== PDX3, Pyridoxamine 5'-phosphate oxidase, Saccharomyces cerevisiae ==

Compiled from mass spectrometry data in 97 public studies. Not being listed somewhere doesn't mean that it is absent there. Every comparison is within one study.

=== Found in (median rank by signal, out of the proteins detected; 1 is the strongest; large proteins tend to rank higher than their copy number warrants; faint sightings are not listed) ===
* cultured cells; rank 550 of 2800 (92 studies, middle half 390 to 720)
* colonies; rank 560 of 2500 (1 study)
* meiotic cells; rank 660 of 2600 (1 study)

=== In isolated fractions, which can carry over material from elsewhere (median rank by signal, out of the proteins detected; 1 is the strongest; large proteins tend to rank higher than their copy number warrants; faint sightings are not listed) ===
* cultured cells, cytosol; rank 400 of 2600 (1 study)
* cultured cells, soluble fraction; rank 530 of 2200 (4 studies, 350 to 670)

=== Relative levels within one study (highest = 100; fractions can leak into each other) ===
* fractions of cultured cells: whole 100, crude membranes 13, ER membranes, Rtn1 immunoisolation 12, carbonate-washed membranes 7
* fractions of cultured cells: cytosol 100, 3,000 g pellet 25, 12,000 g pellet 21, 24,000 g pellet 20, down to 78,000 g pellet 3

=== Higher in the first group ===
* chromatin fraction of alpha-factor G1-arrested Saccharomyces cerevisiae cells | Zeocin vs untreated, in wild-type cells | 1.4-fold (n=3)
* Saccharomyces cerevisiae cells | 37 °C for 60 min vs 25 °C, Hsf1-depleted Msn2/4-deleted cells | 4.5-fold (n=3)
* clarified lysate of Saccharomyces cerevisiae BY4742 cells from log-phase culture | desiccated and rehydrated soluble fraction vs total lysate | 2.3-fold (n=3)
* Saccharomyces cerevisiae cells | ethanol vs glucose as carbon source, wild type | 1.5-fold (n=4)
* haploid Saccharomyces cerevisiae cells grown in SCD medium | prior heat shock vs no heat shock, 1 h glucose starvation | 1.9-fold (n=4)

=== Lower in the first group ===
* sucrose gradient fractions of formaldehyde-crosslinked cytoplasmic extracts from Saccharomyces cerevisiae BY4741 cells | 0.45 mM H2O2 (15 min) vs untreated, monosome fraction | 3.2-fold (n=4)
* W303 Saccharomyces cerevisiae cells synchronized in G1 with alpha factor and released | nocodazole mitotic arrest (90 min) vs early S-phase (30 min) after release from G1 | 1.4-fold (n=3)